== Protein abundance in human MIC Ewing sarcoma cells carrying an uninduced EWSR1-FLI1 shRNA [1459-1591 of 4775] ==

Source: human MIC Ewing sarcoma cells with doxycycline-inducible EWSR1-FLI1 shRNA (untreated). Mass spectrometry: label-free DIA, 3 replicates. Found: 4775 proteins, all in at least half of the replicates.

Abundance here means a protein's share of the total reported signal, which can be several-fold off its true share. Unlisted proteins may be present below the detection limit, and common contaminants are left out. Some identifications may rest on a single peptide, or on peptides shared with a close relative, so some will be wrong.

Rank	Gene	Amount (ppm)
1459	THUMPD1	93
1460	HBS1L	92
1461	ALDH1L2	92
1462	GMPPB	92
1463	ABCF2	92
1464	SRSF9	92
1465	PUM3	92
1466	VPS29	92
1467	DCLK1	92
1468	GPHN	92
1469	DDX50	92
1470	SRSF4	92
1471	TBL1XR1	92
1472	SUGP2	92
1473	SEPTIN11	91
1474	SAP18	91
1475	CRK	91
1476	SNX9	91
1477	PPP4R3A	91
1478	POLR1A	91
1479	KPNA3	91
1480	SLK	91
1481	PCBD2	91
1482	FANCI	91
1483	TM9SF3	90
1484	SRRM1	90
1485	EXOC4	90
1486	BIRC6	90
1487	MTCH2	90
1488	MAN2B1	90
1489	SCARB2	89
1490	CMPK1	89
1491	SPAG9	89
1492	SEC61B	89
1493	MRPS2	89
1494	DNAJC8	89
1495	CORO1B	89
1496	RPL37A	89
1497	MRPL45	89
1498	SRA1	89
1499	LRATD2	89
1500	LYPLA2	89
1501	PPP1CC	89
1502	GIGYF2	88
1503	CCT6B	88
1504	ANXA11	88
1505	GATD3	88
1506	DNPEP	88
1507	OR1M1	88
1508	ACADM	88
1509	TFIP11	88
1510	ABHD10	88
1511	SIN3A	87
1512	NT5C	87
1513	PGM2	87
1514	QRICH1	87
1515	USP24	87
1516	AKR7A2	87
1517	LIMA1	87
1518	AAAS	86
1519	LRBA	86
1520	SEC23IP	86
1521	GDAP1	86
1522	RBMX	86
1523	PITRM1	86
1524	SLC20A2	86
1525	NOC2L	86
1526	PRPF31	86
1527	NDUFB11	86
1528	SPTBN5	86
1529	FAM98A	86
1530	DCAF1	85
1531	NUSAP1	85
1532	SRSF11	85
1533	SORT1	85
1534	CUL2	85
1535	PALS2	85
1536	UBXN1	85
1537	CSTF1	85
1538	CSNK2A2	85
1539	PTPN23	84
1540	BDH1	84
1541	PGAM5	84
1542	SCFD1	84
1543	PSMD10	84
1544	MIER1	84
1545	RELA	84
1546	RALGAPB	84
1547	ELOC	84
1548	SNX18	84
1549	NUP85	84
1550	QKI	84
1551	TRIP13	84
1552	SF3B6	84
1553	IDH3A	84
1554	PITPNA	84
1555	PPCS	84
1556	PNPT1	84
1557	IDE	83
1558	NHP2	83
1559	CDS2	83
1560	HTT	83
1561	PHF6	83
1562	XRN1	83
1563	MFN1	83
1564	TAOK1	83
1565	EIF4E	83
1566	FAM98B	83
1567	CRIP2	83
1568	KLHL7	83
1569	RAD21	83
1570	ATP5MG	83
1571	SYPL1	83
1572	AP1G1	83
1573	MFGE8	83
1574	PWP2	82
1575	DDX19A	82
1576	TRA2A	82
1577	PPIG	82
1578	NAPRT	82
1579	NANS	82
1580	MEMO1	82
1581	JPT1	82
1582	TBC1D9B	81
1583	EIF2B4	81
1584	ANK2	81
1585	UBXN4	81
1586	PDCD6	81
1587	DAD1	81
1588	NDUFS3	81
1589	ORC3	81
1590	KIF4A	81
1591	RBM10	81